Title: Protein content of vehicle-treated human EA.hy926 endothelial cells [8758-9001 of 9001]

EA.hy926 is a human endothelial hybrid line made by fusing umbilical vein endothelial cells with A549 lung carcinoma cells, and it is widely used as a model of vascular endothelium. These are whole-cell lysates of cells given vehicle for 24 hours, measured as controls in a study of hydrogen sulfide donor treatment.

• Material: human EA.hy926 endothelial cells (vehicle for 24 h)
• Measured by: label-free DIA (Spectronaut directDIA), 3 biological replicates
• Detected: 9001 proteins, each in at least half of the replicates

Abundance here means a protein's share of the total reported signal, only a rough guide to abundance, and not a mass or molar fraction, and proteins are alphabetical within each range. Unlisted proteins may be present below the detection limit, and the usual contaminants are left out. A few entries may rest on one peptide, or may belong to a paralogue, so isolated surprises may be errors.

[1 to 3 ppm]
Gene,Name
ACOX2,Peroxisomal acyl-coenzyme A oxidase 2
ADIPOR2,Adiponectin receptor protein 2
AHI1,Jouberin
ANKRD33B,Ankyrin repeat domain-containing protein 33B
ANO8,Anoctamin-8
B2RCM3,Calpain-2 catalytic subunit
B2RDX5,threonine--tRNA ligase
B3KT00,Zinc phosphodiesterase ELAC protein 2
B4DDI9,"NADPH:adrenodoxin oxidoreductase, mitochondrial"
B4DPT9,receptor protein serine/threonine kinase
B7Z2V8,"cDNA FLJ54958, highly similar to Rap1 GTPase-GDP dissociation stimulator 1"
BNIP3L,BCL2/adenovirus E1B 19 kDa protein-interacting protein 3-like
BRWD1,Bromodomain and WD repeat-containing protein 1
BTBD1,BTB/POZ domain-containing protein 1
C1orf159,Uncharacterized protein C1orf159
CACNG8,Voltage-dependent calcium channel gamma-8 subunit
CAMTA2,Calmodulin-binding transcription activator 2
CARMIL2,"Capping protein, Arp2/3 and myosin-I linker protein 2"
CCDC126,Coiled-coil domain-containing protein 126
CCDC28B,Coiled-coil domain-containing protein 28B
CCRL2,C-C chemokine receptor-like 2
CERS1,Ceramide synthase 1
CFLAR,CASP8 and FADD-like apoptosis regulator
DAGLA,Diacylglycerol lipase-alpha
DEDD,Death effector domain-containing protein
DEPDC1,DEP domain-containing protein 1A
DEPDC5,GATOR1 complex protein DEPDC5
DIPK1A,Divergent protein kinase domain 1A
DNAAF9,Dynein axonemal assembly factor 9
DYNLT3,Dynein light chain Tctex-type 3
EFCAB7,EF-hand calcium-binding domain-containing protein 7
ELF2,ETS-related transcription factor Elf-2
ESRRA,Steroid hormone receptor ERR1
EXO1,Exonuclease 1
FAM117A,Protein FAM117A
FERRY3,Ferry endosomal RAB5 effector complex subunit 3
FZD8,Frizzled-8
GLI2,Zinc finger protein GLI2
GLI3,Transcriptional activator GLI3
GLMP,Glycosylated lysosomal membrane protein
HCN2,Potassium/sodium hyperpolarization-activated cyclic nucleotide-gated channel 2
HSF2,Heat shock factor protein 2
HSP90AA5P,Putative heat shock protein HSP 90-alpha A5
HYCC2,Hyccin 2
IFNGR1,Interferon gamma receptor 1
IL27RA,Interleukin-27 receptor subunit alpha
ING1,Inhibitor of growth protein 1
JARID2,Protein Jumonji
KBTBD6,Kelch repeat and BTB domain-containing protein 6
KPNA5,Importin subunit alpha-6
KRT20,"Keratin, type I cytoskeletal 20"
LCP1,Plastin-2
LYST,Lysosomal-trafficking regulator
MEX3A,RNA-binding protein MEX3A
MID1IP1,Mid1-interacting protein 1
MIDN,Midnolin
MIGA1,Mitoguardin 1
MLLT3,Protein AF-9
MSANTD7,Myb/SANT-like DNA-binding domain-containing protein 7
MYNN,Myoneurin
NDUFB2,"NADH dehydrogenase [ubiquinone] 1 beta subcomplex subunit 2, mitochondrial"
NEB,Nebulin
NPHP1,Nephrocystin 1
PDE5A,"cGMP-specific 3',5'-cyclic phosphodiesterase"
PDP2,"[Pyruvate dehydrogenase [acetyl-transferring]]-phosphatase 2, mitochondrial"
PI16,Peptidase inhibitor 16
PITPNM1,Membrane-associated phosphatidylinositol transfer protein 1
PLAG1,Zinc finger protein PLAG1
PLEKHN1,Pleckstrin homology domain-containing family N member 1
PPP6R2,Serine/threonine-protein phosphatase 6 regulatory subunit 2
PSTPIP2,Proline-serine-threonine phosphatase-interacting protein 2
PTPN18,Tyrosine-protein phosphatase non-receptor type 18
Q6ZV82,"cDNA FLJ42897 fis, clone BRHIP3009099"
Q9NRL6,dual-specificity kinase
Q9P1D1,PRO2489
RMI1,RecQ-mediated genome instability protein 1
RNF111,E3 ubiquitin-protein ligase Arkadia
SIPA1L2,Signal-induced proliferation-associated 1-like protein 2
SLC10A7,Sodium/bile acid cotransporter 7
SLC26A11,Sodium-independent sulfate anion transporter
SS18L2,SS18-like protein 2
STAT5A,Signal transducer and activator of transcription 5A
TAB3,TGF-beta-activated kinase 1 and MAP3K7-binding protein 3
TBC1D14,TBC1 domain family member 14
TICAM1,TIR domain-containing adapter molecule 1
TIMP4,Metalloproteinase inhibitor 4
TLE4,Transducin-like enhancer protein 4
TMEM143,Transmembrane protein 143
TMEM183A,Transmembrane protein 183A
USF1,Upstream stimulatory factor 1
USP18,Ubl carboxyl-terminal hydrolase 18
VSIR,V-type immunoglobulin domain-containing suppressor of T-cell activation
WDR24,GATOR2 complex protein WDR24
ZCCHC7,Zinc finger CCHC domain-containing protein 7
ZNF189,Zinc finger protein 189
ZNF202,Zinc finger protein 202
ZNF230,Zinc finger protein 230
ZNF445,Zinc finger protein 445
ZNF484,Zinc finger protein 484
ZNF692,Zinc finger protein 692
ZNF721,Zinc finger protein 721
ZNF770,Zinc finger protein 770
ZSCAN2,Zinc finger and SCAN domain-containing protein 2
ZSCAN31,Zinc finger and SCAN domain-containing protein 31

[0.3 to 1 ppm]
Gene,Name
A8K6Q8,Transferrin receptor protein 1
ABCB9,ABC-type oligopeptide transporter ABCB9
ABHD13,Protein ABHD13
ACOT2,"Acyl-coenzyme A thioesterase 2, mitochondrial"
AFF3,AF4/FMR2 family member 3
ALDH3B1,Aldehyde dehydrogenase family 3 member B1
AMH,Muellerian-inhibiting factor
ANKRD18B,ANKRD18B
ANKRD39,Ankyrin repeat domain-containing protein 39
APOL3,Apolipoprotein L3
ARHGAP42,Rho GTPase-activating protein 42
ARHGEF25,Rho guanine nucleotide exchange factor 25
ARSD,Arylsulfatase D
ASB1,Ankyrin repeat and SOCS box protein 1
ATF3,Cyclic AMP-dependent transcription factor ATF-3
ATOSB,Atos homolog protein B
B3GALNT2,"UDP-GalNAc:beta-1,3-N-acetylgalactosaminyltransferase 2"
B3KMK2,"cDNA FLJ11229 fis, clone PLACE1008356, highly similar to Homo sapiens meningioma expressed antigen 5 ((MGEA5), mRNA)"
B3KMT2,"cDNA FLJ12511 fis, clone NT2RM2001727, highly similar to Homo sapiens ubiquitin protein ligase E3 component n-recognin 4 (UBR4), mRNA"
B4DP23,"cDNA FLJ57546, highly similar to Homo sapiens target of EGR1, member 1 (nuclear) (TOE1), mRNA"
B4DPG3,"cDNA FLJ56924, highly similar to WW domain-containing oxidoreductase"
B4DQ92,"cDNA FLJ59379, highly similar to Hematopoietic lineage cell-specific protein"
B4DYZ1,ATP-dependent RNA helicase
B5MCI0,"cDNA FLJ35365 fis, clone SKMUS2000873, highly similar to Smoothelin large isoform L2"
BMERB1,bMERB domain-containing protein 1
CCDC69,Coiled-coil domain-containing protein 69
CCDC73,Coiled-coil domain-containing protein 73
CCDC92,Coiled-coil domain-containing protein 92
CDH12,Cadherin-12
CELSR3,Cadherin EGF LAG seven-pass G-type receptor 3
CEP83,Centrosomal protein of 83 kDa
CNEP1R1,Nuclear envelope phosphatase-regulatory subunit 1
CNR2,Cannabinoid receptor 2
COL14A1,Collagen alpha-1(XIV) chain
COX18,"Cytochrome c oxidase assembly protein COX18, mitochondrial"
CRACDL,CRACD-like protein
CRYAB,Alpha-crystallin B chain
CTSO,Cathepsin O
CTTNBP2,Cortactin-binding protein 2
DHRS11,Dehydrogenase/reductase SDR family member 11
DTX4,E3 ubiquitin-protein ligase DTX4
EIF4EBP2,Eukaryotic translation initiation factor 4E-binding protein 2
FAM90A10/FAM90A8/FAM90A13/…,Protein FAM90A10
FBXO34,F-box only protein 34
FDXACB1,Ferredoxin-fold anticodon-binding domain-containing protein 1
FLJ00087,FLJ00087 protein
FSHD,Facioscapulohumeral muscular dystrophy
GATA2,Endothelial transcription factor GATA-2
GNAZ,Guanine nucleotide-binding protein G(z) subunit alpha
GOLGA8IP/GOLGA8O/GOLGA8J/…,Putative golgin subfamily A member 8I
HECTD2,Probable E3 ubiquitin-protein ligase HECTD2
HOXD8,Homeobox protein Hox-D8
IFFO2,Intermediate filament family orphan 2
INAFM2,Putative transmembrane protein INAFM2
KDM4D,Lysine-specific demethylase 4D
KLHL24,Kelch-like protein 24
KSR2,Kinase suppressor of Ras 2
LIN28B,Protein lin-28 homolog B
LRRC74A,Leucine-rich repeat-containing protein 74A
LRRIQ3,Leucine-rich repeat and IQ domain-containing protein 3
LSP1,Lymphocyte-specific protein 1
LY6K,Lymphocyte antigen 6K
MAML3,Mastermind-like protein 3
MINDY2,Ubiquitin carboxyl-terminal hydrolase MINDY-2
MLLT10,Protein AF-10
MPDZ,Multiple PDZ domain protein
NBEA,Neurobeachin
ND2,NADH-ubiquinone oxidoreductase chain 2
NFKBIE,NF-kappa-B inhibitor epsilon
NTM,Neurotrimin
NYNRIN,Protein NYNRIN
PCDH9,Protocadherin-9
PCDHGA6,Protocadherin gamma-A6
PER1,Period circadian protein homolog 1
PPRC1,Peroxisome proliferator-activated receptor gamma coactivator-related protein 1
RADX,RPA-related protein RADX
RGS4,Regulator of G-protein signaling 4
RNASEH2C,Ribonuclease H2 subunit C
S100A6,Protein S100-A6
S100A8,Protein S100-A8
SETDB2,Histone-lysine N-methyltransferase SETDB2
SFRP1,Secreted frizzled-related protein 1
SHANK1,SH3 and multiple ankyrin repeat domains protein 1
SLC16A7,Monocarboxylate transporter 2
SLC25A25,Mitochondrial adenyl nucleotide antiporter SLC25A25
SLC35F5,Solute carrier family 35 member F5
SLC36A1,Proton-coupled amino acid transporter 1
SLC38A9,Neutral amino acid transporter 9
SLC39A9,Zinc transporter ZIP9
SLITRK5,SLIT and NTRK-like protein 5
SMDT1,"Essential MCU regulator, mitochondrial"
SPSB3,SPRY domain-containing SOCS box protein 3
STK11,Serine/threonine-protein kinase STK11
STK40,Serine/threonine-protein kinase 40
SUMO2,Small ubiquitin-related modifier 2
TBP,TATA-box-binding protein
TEKT1,Tektin-1
TEX55,Testis expressed 55
THAP1,THAP domain-containing protein 1
TM4SF1,Transmembrane 4 L6 family member 1
TSHZ2,Teashirt homolog 2
TSPYL4,Testis-specific Y-encoded-like protein 4
TTC39B,Tetratricopeptide repeat protein 39B
TTYH2,Protein tweety homolog 2
TULP4,Tubby-related protein 4
WBP1L,WW domain binding protein 1-like
WSB1,WD repeat and SOCS box-containing protein 1
ZBTB2,Zinc finger and BTB domain-containing protein 2
ZBTB5,Zinc finger and BTB domain-containing protein 5
ZDHHC4,Palmitoyltransferase ZDHHC4
ZFP37,Zinc finger protein 37 homolog
ZFP64,Zinc finger protein 64
ZFPM2,Zinc finger protein ZFPM2
ZNF184,Zinc finger protein 184
ZNF3,Zinc finger protein 3
ZNF408,Zinc finger protein 408
ZNF449,Zinc finger protein 449
ZNF45,Zinc finger protein 45
ZNF518A,Zinc finger protein 518A
ZNF561,Zinc finger protein 561
ZNF562,Zinc finger protein 562
ZNF566,Zinc finger protein 566
ZNF764,Zinc finger protein 764
ZNF791,Zinc finger protein 791
ZNF91,Zinc finger protein 91

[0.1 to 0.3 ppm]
Symbol,Name
A0A2K7P778,Contactin-associated protein-like 3B
B4GALNT1,"Beta-1,4 N-acetylgalactosaminyltransferase 1"
C19orf53,Leydig cell tumor 10 kDa protein homolog
FOXP2,Forkhead box protein P2
HLA-B,"HLA class I histocompatibility antigen, B alpha chain"
INVS,Inversin
RNF19B,E3 ubiquitin-protein ligase RNF19B
SAP30L,Histone deacetylase complex subunit SAP30L
SKI,Ski oncogene
SPARCL1,SPARC-like protein 1
SYT-SSX1,Fusion protein SYT-SSX1
TTC12,Tetratricopeptide repeat protein 12
ZNF121,Zinc finger protein 121

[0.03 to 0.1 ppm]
Gene,Protein name
GIMAP2,GTPase IMAP family member 2
IRAG2,"Inositol 1,4,5-triphosphate receptor associated 2"